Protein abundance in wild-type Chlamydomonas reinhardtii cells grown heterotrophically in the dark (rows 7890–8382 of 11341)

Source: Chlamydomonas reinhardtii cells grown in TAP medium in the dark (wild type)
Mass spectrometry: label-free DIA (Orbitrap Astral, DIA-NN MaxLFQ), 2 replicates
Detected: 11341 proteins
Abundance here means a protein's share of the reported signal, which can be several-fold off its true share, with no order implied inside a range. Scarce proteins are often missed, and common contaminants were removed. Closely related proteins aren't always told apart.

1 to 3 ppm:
symbol,protein_name
CHLRE_01g001200v5,Protein kinase domain-containing protein
CHLRE_01g002100v5,phytol kinase
CHLRE_01g002201v5,Uncharacterized protein
CHLRE_01g002550v5,Protein kinase domain-containing protein
CHLRE_01g004800v5,Uncharacterized protein
CHLRE_01g007150v5,B30.2/SPRY domain-containing protein
CHLRE_01g007737v5,Uncharacterized protein
CHLRE_01g013750v5,Uncharacterized protein
CHLRE_01g014300v5,Uncharacterized protein
CHLRE_01g018550v5,Guanylate cyclase domain-containing protein
CHLRE_01g019450v5,UBC core domain-containing protein
CHLRE_01g020750v5,Uncharacterized protein
CHLRE_01g023850v5,Uncharacterized protein
CHLRE_01g026050v5,Uncharacterized protein
CHLRE_01g034500v5,Uncharacterized protein
CHLRE_01g034650v5,Anaphase-promoting complex subunit 5
CHLRE_01g037100v5,Protein kinase domain-containing protein
CHLRE_01g043600v5,Uncharacterized protein
CHLRE_01g043650v5,Uncharacterized protein
CHLRE_01g043800v5,Uncharacterized protein
CHLRE_01g044450v5,Peptidase S54 rhomboid domain-containing protein
CHLRE_01g046800v5,Uncharacterized protein
CHLRE_01g047900v5,EF-hand domain-containing protein
CHLRE_01g048550v5,Uncharacterized protein
CHLRE_01g049750v5,Protein-S-isoprenylcysteine O-methyltransferase
CHLRE_01g050350v5,Peptidase S54 rhomboid domain-containing protein
CHLRE_01g053550v5,Uncharacterized protein
CHLRE_01g054600v5,TIR domain-containing protein
CHLRE_01g055050v5,Ubiquitin-like protease family profile domain-containing protein
CHLRE_01g055465v5,CRAL-TRIO domain-containing protein
CHLRE_01g062902v5,Mediator of RNA polymerase II transcription subunit 7
CHLRE_02g074600v5,Uncharacterized protein
CHLRE_02g077500v5,Trafficking protein particle complex subunit
CHLRE_02g078700v5,JmjC domain-containing protein
CHLRE_02g079000v5,Uncharacterized protein
CHLRE_02g079750v5,histidine kinase
CHLRE_02g085300v5,Uncharacterized protein
CHLRE_02g089050v5,Hpc2-related domain-containing protein
CHLRE_02g090100v5,S-acyltransferase
CHLRE_02g090451v5,Uncharacterized protein
CHLRE_02g095087v5,Peptidase C1A papain C-terminal domain-containing protein
CHLRE_02g095117v5,Protein kinase domain-containing protein
CHLRE_02g098200v5,RING-type domain-containing protein
CHLRE_02g103600v5,Uncharacterized protein
CHLRE_02g104500v5,Uncharacterized protein
CHLRE_02g106900v5,Uncharacterized protein
CHLRE_02g109333v5,Uncharacterized protein
CHLRE_02g109900v5,Uncharacterized protein
CHLRE_02g110700v5,Uncharacterized protein
CHLRE_02g113350v5,Protein kinase domain-containing protein
CHLRE_02g114650v5,Sulfotransferase
CHLRE_02g116000v5,DUF218 domain-containing protein
CHLRE_02g141050v5,Argonaute-like protein
CHLRE_02g142226v5,Protein kinase domain-containing protein
CHLRE_02g145450v5,Uncharacterized protein
CHLRE_02g146150v5,HTH HARE-type domain-containing protein
CHLRE_02g146850v5,Uncharacterized protein
CHLRE_03g143807v5,Uncharacterized protein
CHLRE_03g144887v5,Flagellar associated protein
CHLRE_03g144947v5,C3H1-type domain-containing protein
CHLRE_03g144987v5,Protein kinase domain-containing protein
CHLRE_03g150950v5,Dolichol-phosphate mannosyltransferase subunit 1
CHLRE_03g152500v5,SET domain-containing protein
CHLRE_03g153800v5,GPI-anchor transamidase
CHLRE_03g154400v5,Uncharacterized protein
CHLRE_03g154425v5,TOG domain-containing protein
CHLRE_03g157150v5,SET domain-containing protein
CHLRE_03g157350v5,Uncharacterized protein
CHLRE_03g157850v5,Uncharacterized protein
CHLRE_03g160000v5,Histone deacetylase domain-containing protein
CHLRE_03g160150v5,Uncharacterized protein
CHLRE_03g169050v5,RING-type E3 ubiquitin transferase
CHLRE_03g169750v5,Uncharacterized protein
CHLRE_03g170650v5,PH domain-containing protein
CHLRE_03g171000v5,CID domain-containing protein
CHLRE_03g171200v5,Apyrase
CHLRE_03g171850v5,Uncharacterized protein
CHLRE_03g174600v5,PHD-type domain-containing protein
CHLRE_03g176325v5,BZIP domain-containing protein
CHLRE_03g176930v5,HVA22-like protein
CHLRE_03g177300v5,Uncharacterized protein
CHLRE_03g178200v5,Uncharacterized protein
CHLRE_03g179550v5,General transcription factor IIH subunit
CHLRE_03g179961v5,DNA polymerase epsilon catalytic subunit
CHLRE_03g181650v5,Non-structural maintenance of chromosomes element 1 homolog
CHLRE_03g183800v5,Uncharacterized protein
CHLRE_03g184900v5,Uncharacterized protein
CHLRE_03g185150v5,Uncharacterized protein
CHLRE_03g187550v5,Uncharacterized protein
CHLRE_03g188900v5,DUF962 domain-containing protein
CHLRE_03g190000v5,PPM-type phosphatase domain-containing protein
CHLRE_03g190800v5,Thymidylate kinase
CHLRE_03g191500v5,HD/PDEase domain-containing protein
CHLRE_03g192400v5,Uncharacterized protein
CHLRE_03g194500v5,Protein kinase domain-containing protein
CHLRE_03g195300v5,Uncharacterized protein
CHLRE_03g195410v5,Uncharacterized protein
CHLRE_03g199100v5,ARID domain-containing protein
CHLRE_03g199700v5,Uncharacterized protein
CHLRE_03g205400v5,BTB domain-containing protein
CHLRE_03g205921v5,Uncharacterized protein
CHLRE_03g213089v5,Uncharacterized protein
CHLRE_04g212200v5,Uncharacterized protein
CHLRE_04g213650v5,BTB domain-containing protein
CHLRE_04g213904v5,Protein kinase domain-containing protein
CHLRE_04g214690v5,POPLD domain-containing protein
CHLRE_04g216150v5,Uncharacterized protein
CHLRE_04g216300v5,Proteasome assembly chaperone 3
CHLRE_04g217400v5,Uncharacterized protein
CHLRE_04g217953v5,RRM domain-containing protein
CHLRE_04g219787v5,"1,4-dihydroxy-2-naphthoate octaprenyltransferase"
CHLRE_04g220700v5,Aurora kinase
CHLRE_04g221600v5,Uncharacterized protein
CHLRE_04g221800v5,Uncharacterized protein
CHLRE_04g222500v5,Uncharacterized protein
CHLRE_04g224002v5,Fe2OG dioxygenase domain-containing protein
CHLRE_04g224400v5,ABC transporter domain-containing protein
CHLRE_04g227450v5,Sugar phosphate transporter domain-containing protein
CHLRE_04g229163v5,Formin-like protein
CHLRE_04g230242v5,Uncharacterized protein
CHLRE_04g230830v5,UBX domain-containing protein
CHLRE_05g233400v5,Protein kinase domain-containing protein
CHLRE_05g233450v5,EGF-like domain-containing protein
CHLRE_05g233550v5,Protein kinase domain-containing protein
CHLRE_05g234500v5,Uncharacterized protein
CHLRE_05g234663v5,Deacetylase sirtuin-type domain-containing protein
CHLRE_05g234750v5,DUF2834 domain-containing protein
CHLRE_05g237600v5,Uncharacterized protein
CHLRE_05g244550v5,Protein kinase domain-containing protein
CHLRE_05g246550v5,Amine oxidase domain-containing protein
CHLRE_05g246750v5,Uncharacterized protein
CHLRE_06g249800v5,Sphingomyelin synthase-like domain-containing protein
CHLRE_06g251050v5,Protein kinase domain-containing protein
CHLRE_06g254850v5,C2 domain-containing protein
CHLRE_06g260800v5,Actin-related protein 2/3 complex subunit 4
CHLRE_06g262800v5,PHD-type domain-containing protein
CHLRE_06g263400v5,Transmembrane protein 242
CHLRE_06g267650v5,Protein kinase domain-containing protein
CHLRE_06g268900v5,RAMA domain-containing protein
CHLRE_06g273150v5,Ribosomal RNA methyltransferase FtsJ domain-containing protein
CHLRE_06g278095v5,Nuclear GTPase SLIP-GC
CHLRE_06g278139v5,Uncharacterized protein
CHLRE_06g278181v5,AP2/ERF domain-containing protein
CHLRE_06g278197v5,Ubiquitin-like protease family profile domain-containing protein
CHLRE_06g278199v5,Carotenoid oxygenase
CHLRE_06g278229v5,SBP-type domain-containing protein
CHLRE_06g280420v5,Poly(A) RNA polymerase mitochondrial-like central palm domain-containing protein
CHLRE_06g281900v5,Uncharacterized protein
CHLRE_06g282550v5,Uncharacterized protein
CHLRE_06g284800v5,tRNA-dihydrouridine(47) synthase [NAD(P)(+)]
CHLRE_06g284850v5,Timeless N-terminal domain-containing protein
CHLRE_06g284950v5,Uncharacterized protein
CHLRE_06g285650v5,Origin recognition complex subunit 6
CHLRE_06g285700v5,SMP-LTD domain-containing protein
CHLRE_06g285750v5,Uncharacterized protein
CHLRE_06g287500v5,Uncharacterized protein
CHLRE_06g287950v5,Helicase C-terminal domain-containing protein
CHLRE_06g289350v5,Prokaryotic-type class I peptide chain release factors domain-containing protein
CHLRE_06g292450v5,Pseudouridine synthase I TruA alpha/beta domain-containing protein
CHLRE_06g293362v5,Protein kinase domain-containing protein
CHLRE_06g293800v5,Sulfatase N-terminal domain-containing protein
CHLRE_06g294800v5,Uncharacterized protein
CHLRE_06g295650v5,Uncharacterized protein
CHLRE_06g299550v5,Uncharacterized protein
CHLRE_06g300050v5,Uncharacterized protein
CHLRE_06g304650v5,1-phosphatidylinositol 4-kinase
CHLRE_06g307400v5,Endonuclease/exonuclease/phosphatase domain-containing protein
CHLRE_06g308650v5,Uncharacterized protein
CHLRE_06g309150v5,U1-type domain-containing protein
CHLRE_07g312100v5,Cell division cycle protein 123
CHLRE_07g313850v5,EF-hand domain-containing protein
CHLRE_07g315650v5,Uncharacterized protein
CHLRE_07g315950v5,AF4/FMR2 C-terminal homology domain-containing protein
CHLRE_07g318551v5,Guanylate cyclase domain-containing protein
CHLRE_07g323200v5,Uncharacterized protein
CHLRE_07g324750v5,Uncharacterized protein
CHLRE_07g325050v5,EGF-like domain-containing protein
CHLRE_07g325714v5,Uncharacterized protein
CHLRE_07g325724v5,Tyrosine specific protein phosphatases domain-containing protein
CHLRE_07g325759v5,Protein kinase domain-containing protein
CHLRE_07g330350v5,Uncharacterized protein
CHLRE_07g330550v5,Uncharacterized protein
CHLRE_07g331200v5,Uncharacterized protein
CHLRE_07g332600v5,Uncharacterized protein
CHLRE_07g334950v5,Protein kinase domain-containing protein
CHLRE_07g337582v5,Magnesium transporter MgtE intracellular domain-containing protein
CHLRE_07g337850v5,Major facilitator superfamily (MFS) profile domain-containing protein
CHLRE_07g339500v5,Flagellar associated protein
CHLRE_07g342550v5,Methyltransferase type 11 domain-containing protein
CHLRE_07g343250v5,phytol kinase
CHLRE_07g344200v5,Uncharacterized protein
CHLRE_07g346250v5,Uncharacterized protein
CHLRE_07g346317v5,Glycosyl transferase CAP10 domain-containing protein
CHLRE_07g351600v5,Uncharacterized protein
CHLRE_07g352250v5,Protein kinase domain-containing protein
CHLRE_07g352900v5,UDENN domain-containing protein
CHLRE_07g353500v5,AP2/ERF domain-containing protein
CHLRE_07g355250v5,Uncharacterized protein
CHLRE_07g356900v5,Uncharacterized protein
CHLRE_08g359500v5,Uncharacterized protein
CHLRE_08g360650v5,Uncharacterized protein
CHLRE_08g360850v5,Lactation elevated 1
CHLRE_08g362200v5,Uncharacterized protein
CHLRE_08g362400v5,Uncharacterized protein
CHLRE_08g363100v5,Chitin-binding type-2 domain-containing protein
CHLRE_08g363950v5,GPI inositol-deacylase
CHLRE_08g365000v5,Uncharacterized protein
CHLRE_08g366950v5,Uncharacterized protein
CHLRE_08g367100v5,Uncharacterized protein
CHLRE_08g367250v5,Uncharacterized protein
CHLRE_08g367750v5,Glycosyl transferase CAP10 domain-containing protein
CHLRE_08g368250v5,Uncharacterized protein
CHLRE_08g368550v5,MYND-type domain-containing protein
CHLRE_08g369350v5,Uncharacterized protein
CHLRE_08g376800v5,Tr-type G domain-containing protein
CHLRE_08g377550v5,Protein yippee-like
CHLRE_08g378100v5,Uncharacterized protein
CHLRE_08g382250v5,Flagellar associated protein
CHLRE_08g383250v5,Uncharacterized protein
CHLRE_08g383300v5,Uncharacterized protein
CHLRE_08g383702v5,UBC core domain-containing protein
CHLRE_08g384100v5,Uncharacterized protein
CHLRE_08g384800v5,Uncharacterized protein
CHLRE_08g386050v5,Uncharacterized protein
CHLRE_09g386986v5,Uncharacterized protein
CHLRE_09g388150v5,Uncharacterized protein
CHLRE_09g388450v5,Glucosamine inositolphosphorylceramide transferase 1 N-terminal domain-containing protein
CHLRE_09g388700v5,Protein kinase domain-containing protein
CHLRE_09g389134v5,Glycosyltransferase
CHLRE_09g390060v5,Uncharacterized protein
CHLRE_09g391208v5,Uncharacterized protein
CHLRE_09g391245v5,Protein kinase domain-containing protein
CHLRE_09g391726v5,Uncharacterized protein
CHLRE_09g392000v5,Exocyst complex component Sec3 C-terminal domain-containing protein
CHLRE_09g392729v5,"Methionyl-tRNA formyltransferase, mitochondrial"
CHLRE_09g393691v5,DAGKc domain-containing protein
CHLRE_09g393876v5,tRNA/rRNA methyltransferase SpoU type domain-containing protein
CHLRE_09g394000v5,Uncharacterized protein
CHLRE_09g396401v5,uroporphyrinogen-III C-methyltransferase
CHLRE_09g397142v5,Ion transport domain-containing protein
CHLRE_09g397623v5,Apple domain-containing protein
CHLRE_09g397771v5,Uncharacterized protein
CHLRE_09g398300v5,Uncharacterized protein
CHLRE_09g399100v5,Uncharacterized protein
CHLRE_09g399215v5,EF-hand domain-containing protein
CHLRE_09g399626v5,Uncharacterized protein
CHLRE_09g400100v5,Zinc finger protein
CHLRE_09g400330v5,Protein kinase domain-containing protein
CHLRE_09g401849v5,phytol kinase
CHLRE_09g403300v5,RNA polymerase II transcription factor B subunit 2
CHLRE_09g403650v5,Protein kinase domain-containing protein
CHLRE_09g405900v5,Protein kinase domain-containing protein
CHLRE_09g408750v5,SnoaL-like domain-containing protein
CHLRE_09g413900v5,Glycosyl transferase CAP10 domain-containing protein
CHLRE_09g415650v5,Uncharacterized protein
CHLRE_09g416400v5,Protein kinase domain-containing protein
CHLRE_10g417650v5,tRNA/rRNA methyltransferase SpoU type domain-containing protein
CHLRE_10g418700v5,Uncharacterized protein
CHLRE_10g419850v5,BTB domain-containing protein
CHLRE_10g422900v5,Protein kinase domain-containing protein
CHLRE_10g424600v5,DUF4476 domain-containing protein
CHLRE_10g425050v5,Uncharacterized protein
CHLRE_10g425300v5,Asparagine synthetase domain-containing protein
CHLRE_10g426152v5,Uncharacterized protein
CHLRE_10g427500v5,Cytochrome P450
CHLRE_10g428950v5,DJ-1/PfpI domain-containing protein
CHLRE_10g432450v5,Uncharacterized protein
CHLRE_10g439950v5,Uncharacterized protein
CHLRE_10g440250v5,Phosphoglycerate mutase-like protein
CHLRE_10g440300v5,Structural maintenance of chromosomes protein 5
CHLRE_10g440550v5,Uncharacterized protein
CHLRE_10g441600v5,RAP domain-containing protein
CHLRE_10g446250v5,Peroxisomal ATPase PEX6
CHLRE_10g446300v5,Methyltransferase type 11 domain-containing protein
CHLRE_10g447735v5,Uncharacterized protein
CHLRE_10g449050v5,"Alpha-(1,6)-fucosyltransferase N- and catalytic domain-containing protein"
CHLRE_10g450150v5,Uncharacterized protein
CHLRE_10g451752v5,Pherophorin domain-containing protein
CHLRE_10g452150v5,F-box domain-containing protein
CHLRE_10g453400v5,EF-hand domain-containing protein
CHLRE_10g456650v5,monoamine oxidase
CHLRE_10g459800v5,Uncharacterized protein
CHLRE_10g461700v5,Uncharacterized protein
CHLRE_10g463200v5,Uncharacterized protein
CHLRE_10g464200v5,F-box domain-containing protein
CHLRE_10g464350v5,CCHC-type domain-containing protein
CHLRE_10g464950v5,General transcription factor 3C polypeptide 3
CHLRE_10g465450v5,protein-tyrosine sulfotransferase
CHLRE_11g467555v5,Uncharacterized protein
CHLRE_11g467559v5,F-box/LRR-repeat protein 15-like leucin rich repeat domain-containing protein
CHLRE_11g467564v5,Uncharacterized protein
CHLRE_11g467577v5,MADS-box domain-containing protein
CHLRE_11g467632v5,F5/8 type C domain-containing protein
CHLRE_11g467655v5,Peptidase S26 domain-containing protein
CHLRE_11g467678v5,histidine kinase
CHLRE_11g467687v5,NmrA-like domain-containing protein
CHLRE_11g467701v5,Uncharacterized protein
CHLRE_11g468200v5,Uncharacterized protein
CHLRE_11g469000v5,Uncharacterized protein
CHLRE_11g474850v5,Pseudouridine synthase RsuA/RluA-like domain-containing protein
CHLRE_11g475600v5,Uncharacterized protein
CHLRE_11g475950v5,[histone H3]-lysine(4) N-trimethyltransferase
CHLRE_11g478050v5,MYND-type domain-containing protein
CHLRE_11g478456v5,Calcineurin-like phosphoesterase domain-containing protein
CHLRE_11g479350v5,Uncharacterized protein
CHLRE_11g479450v5,Uncharacterized protein
CHLRE_11g480200v5,Uncharacterized protein
CHLRE_11g480600v5,Uncharacterized protein
CHLRE_11g481050v5,HMG box domain-containing protein
CHLRE_11g481093v5,Uncharacterized protein
CHLRE_11g481104v5,Protein kinase domain-containing protein
CHLRE_11g481400v5,Protein kinase domain-containing protein
CHLRE_12g486208v5,Uncharacterized protein
CHLRE_12g492900v5,Macro domain-containing protein
CHLRE_12g493750v5,Nucleotide-diphospho-sugar transferase domain-containing protein
CHLRE_12g494250v5,Uncharacterized protein
CHLRE_12g495450v5,Uncharacterized protein
CHLRE_12g495550v5,Uncharacterized protein
CHLRE_12g496350v5,SSD domain-containing protein
CHLRE_12g497150v5,Uncharacterized protein
CHLRE_12g497652v5,Cinnamoyl-CoA reductase
CHLRE_12g502500v5,EGF-like domain-containing protein
CHLRE_12g502550v5,Uncharacterized protein
CHLRE_12g505900v5,Uncharacterized protein
CHLRE_12g508450v5,MYND-type domain-containing protein
CHLRE_12g511000v5,Uncharacterized protein
CHLRE_12g512650v5,Uncharacterized protein
CHLRE_12g513450v5,Tubulin/FtsZ GTPase domain-containing protein
CHLRE_12g514250v5,[Histone H3]-trimethyl-L-lysine(4) demethylase
CHLRE_12g514300v5,Uncharacterized protein
CHLRE_12g516150v5,N-acetyltransferase domain-containing protein
CHLRE_12g516333v5,Nuclease associated modular domain-containing protein
CHLRE_12g517550v5,rRNA methylase
CHLRE_12g520000v5,RING-type domain-containing protein
CHLRE_12g520100v5,Guanylate cyclase domain-containing protein
CHLRE_12g520850v5,Mediator of RNA polymerase II transcription subunit 31
CHLRE_12g521400v5,CobB/CobQ-like glutamine amidotransferase domain-containing protein
CHLRE_12g522900v5,Complex 1 LYR protein domain-containing protein
CHLRE_12g523550v5,Methyltransferase domain-containing protein
CHLRE_12g523832v5,Uncharacterized protein
CHLRE_12g526701v5,Cation/H+ exchanger transmembrane domain-containing protein
CHLRE_12g528800v5,Uncharacterized protein
CHLRE_12g530250v5,Uncharacterized protein
CHLRE_12g532350v5,Ion transport domain-containing protein
CHLRE_12g533400v5,SAYSvFN domain-containing protein
CHLRE_12g534650v5,Protein kinase domain-containing protein
CHLRE_12g541904v5,F-box domain-containing protein
CHLRE_12g544100v5,Uncharacterized protein
CHLRE_12g544250v5,Uncharacterized protein
CHLRE_12g544750v5,Uncharacterized protein
CHLRE_12g546250v5,Signal recognition particle 9 kDa protein
CHLRE_12g548800v5,Uncharacterized protein
CHLRE_12g555001v5,Uncharacterized protein
CHLRE_12g555750v5,Carbohydrate kinase PfkB domain-containing protein
CHLRE_12g557078v5,DOMON domain-containing protein
CHLRE_12g557503v5,TIR domain-containing protein
CHLRE_12g559050v5,F-box/LRR-repeat protein 15-like leucin rich repeat domain-containing protein
CHLRE_12g560600v5,NAD(+) kinase
CHLRE_12g561100v5,Uncharacterized protein
CHLRE_13g562950v5,Uncharacterized protein
CHLRE_13g563350v5,Uncharacterized protein
CHLRE_13g564750v5,Uncharacterized protein
CHLRE_13g567550v5,non-specific serine/threonine protein kinase
CHLRE_13g568300v5,Uncharacterized protein
CHLRE_13g571200v5,histidine kinase
CHLRE_13g572450v5,Response regulatory domain-containing protein
CHLRE_13g572550v5,Uncharacterized protein
CHLRE_13g574300v5,Protein kinase domain-containing protein
CHLRE_13g574750v5,Mediator complex subunit 15 KIX domain-containing protein
CHLRE_13g576850v5,Uncharacterized protein
CHLRE_13g578012v5,Methyltransferase small domain-containing protein
CHLRE_13g578501v5,UBA domain-containing protein
CHLRE_13g579350v5,Uncharacterized protein
CHLRE_13g581200v5,NlpC/P60 domain-containing protein
CHLRE_13g581750v5,Histone-binding protein RBBP4-like N-terminal domain-containing protein
CHLRE_13g582150v5,Ankyrin repeat domain-containing protein
CHLRE_13g585450v5,Uncharacterized protein
CHLRE_13g588000v5,Uncharacterized protein
CHLRE_13g591250v5,PI3K/PI4K catalytic domain-containing protein
CHLRE_13g602500v5,gamma-glutamylcyclotransferase
CHLRE_13g602950v5,Uncharacterized protein
CHLRE_13g603400v5,PHD-type domain-containing protein
CHLRE_14g608350v5,Uncharacterized protein
CHLRE_14g608400v5,Uncharacterized protein
CHLRE_14g608500v5,Programmed cell death protein 2 C-terminal domain-containing protein
CHLRE_14g609650v5,CoA-binding domain-containing protein
CHLRE_14g610647v5,Uncharacterized protein
CHLRE_14g610900v5,Uncharacterized protein
CHLRE_14g613150v5,Uncharacterized protein
CHLRE_14g621850v5,Protein SirB1 N-terminal domain-containing protein
CHLRE_14g622850v5,DNA repair protein RAD51 homolog
CHLRE_14g625200v5,"Transcription factor IIA, alpha/beta subunit"
CHLRE_14g627200v5,Uncharacterized protein
CHLRE_14g629200v5,Trichohyalin-plectin-homology domain-containing protein
CHLRE_14g629400v5,YLP motif-containing protein 1
CHLRE_14g631150v5,LysM domain-containing protein
CHLRE_14g631701v5,Uncharacterized protein
CHLRE_14g632176v5,Uncharacterized protein
CHLRE_15g636500v5,Uncharacterized protein
CHLRE_15g636600v5,Uncharacterized protein
CHLRE_15g637850v5,RAP domain-containing protein
CHLRE_15g638950v5,RAP domain-containing protein
CHLRE_15g639600v5,Uncharacterized protein
CHLRE_15g640100v5,Uncharacterized protein
CHLRE_16g647550v5,RNA helicase
CHLRE_16g654150v5,Flagellar associated protein
CHLRE_16g654750v5,Uncharacterized protein
CHLRE_16g656200v5,Uncharacterized protein
CHLRE_16g656900v5,J domain-containing protein
CHLRE_16g658700v5,Macro domain-containing protein
CHLRE_16g661250v5,Uncharacterized protein
CHLRE_16g661588v5,Uncharacterized protein
CHLRE_16g661650v5,AP2/ERF domain-containing protein
CHLRE_16g662350v5,Uncharacterized protein
CHLRE_16g662650v5,N-acetyltransferase domain-containing protein
CHLRE_16g667350v5,Ion transport domain-containing protein
CHLRE_16g667950v5,Cupin type-2 domain-containing protein
CHLRE_16g669750v5,Uncharacterized protein
CHLRE_16g672049v5,PI3K/PI4K catalytic domain-containing protein
CHLRE_16g672850v5,Uncharacterized protein
CHLRE_16g673050v5,Uncharacterized protein
CHLRE_16g673821v5,Protein kinase domain-containing protein
CHLRE_16g674627v5,B9 domain-containing protein 1
CHLRE_16g675600v5,SET domain-containing protein
CHLRE_16g677350v5,Uncharacterized protein
CHLRE_16g678437v5,Cytochrome P450
CHLRE_16g679221v5,Uncharacterized protein
CHLRE_16g679250v5,Uncharacterized protein
CHLRE_16g679350v5,Uncharacterized protein
CHLRE_16g680250v5,Uncharacterized protein
CHLRE_16g680350v5,Uncharacterized protein
CHLRE_16g681578v5,Cdc23 domain-containing protein
CHLRE_16g682013v5,Sugar fermentation stimulation protein C-terminal domain-containing protein
CHLRE_16g684300v5,Fanciful K+ uptake-b family transporter
CHLRE_16g685725v5,SET domain-containing protein
CHLRE_16g686100v5,SBP-type domain-containing protein
CHLRE_16g686286v5,Uncharacterized protein
CHLRE_16g686600v5,Uncharacterized protein
CHLRE_16g686950v5,AAA+ ATPase domain-containing protein
CHLRE_16g688500v5,Uncharacterized protein
CHLRE_16g690130v5,DUF7887 domain-containing protein
CHLRE_16g690750v5,C2 domain-containing protein
CHLRE_16g690991v5,EF-1-gamma C-terminal domain-containing protein
CHLRE_16g692350v5,non-specific serine/threonine protein kinase
CHLRE_16g693650v5,Uncharacterized protein
CHLRE_16g694704v5,SET domain-containing protein
CHLRE_17g697500v5,Uncharacterized protein
CHLRE_17g698750v5,"Tbc2 translation factor, chloroplastic"
CHLRE_17g703050v5,Uncharacterized protein
CHLRE_17g707250v5,Uncharacterized protein
CHLRE_17g710200v5,"Indoleamine 2,3-dioxygenase"
CHLRE_17g712350v5,CAAX prenyl protease 2/Lysostaphin resistance protein A-like domain-containing protein
CHLRE_17g715950v5,Replication termination factor 2
CHLRE_17g719876v5,Uncharacterized protein
CHLRE_17g722000v5,Major facilitator superfamily (MFS) profile domain-containing protein
CHLRE_17g724400v5,Uncharacterized protein
CHLRE_17g726400v5,TLC domain-containing protein
CHLRE_17g726800v5,CCR4-NOT transcription complex subunit 11
CHLRE_17g727600v5,Chorein N-terminal domain-containing protein
CHLRE_17g732150v5,Uncharacterized protein
CHLRE_17g735850v5,OCEL domain-containing protein
CHLRE_17g736950v5,Mediator of RNA polymerase II transcription subunit 25 von Willebrand factor type A domain-containing protein
CHLRE_17g738800v5,F-box domain-containing protein
CHLRE_17g741350v5,Kinesin motor domain-containing protein
CHLRE_17g743997v5,Uncharacterized protein
CHLRE_17g744297v5,Sialate O-acetylesterase domain-containing protein
CHLRE_17g744697v5,Protein kinase domain-containing protein
CHLRE_19g750747v5,RAP domain-containing protein
CHLRE_21g752697v5,CCHC-type domain-containing protein
CHLRE_24g755247v5,Uncharacterized protein
CHLRE_24g755997v5,Pherophorin domain-containing protein
CHLRE_46g761047v5,Uncharacterized protein
Cre01.g035950_4532.1.p,
Cre02.g084800_4532.1.p,
Cre03.g189750_4532.1.p,
Cre03.g800310_4532.1.p,
Cre03.g800409_4532.1.p,
Cre05.g800581_4532.1.p,
Cre06.g251750_4532.1.p,
Cre07.g800786_4532.1.p,
Cre08.g800898_4532.1.p,
Cre08.g800955_4532.1.p,
Cre10.g801121_4532.1.p,
Cre12.g556450_4532.1.p,
Cre13.g801581_4532.1.p,
Cre14.g801609_4532.1.p,
Cre16.g683495_4532.1.p,
Cre16.g801872_4532.1.p,
Cre16.g801918_4532.1.p,
Cre17.g802150_4532.1.p,
CreMt.g802344_4532.1.p,
FAP100,Cilia- and flagella-associated protein 100
SLT2,Sodium/sulfate cotransporter 2